# MAP4K5 (non-specific serine/threonine protein kinase) in Sus scrofa [A0A4X1SG03]

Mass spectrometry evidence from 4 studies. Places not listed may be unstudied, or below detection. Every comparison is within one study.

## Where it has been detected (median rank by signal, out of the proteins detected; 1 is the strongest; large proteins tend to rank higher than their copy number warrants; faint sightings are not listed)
• anterior pituitary cells | #2000 of 6400 (1 study)
• pituitary gland | #2100 of 6400 (1 study)
• pancreatic ductal organoids | #4600 of 8300 (1 study)
• pancreas | #4700 of 6900 (1 study)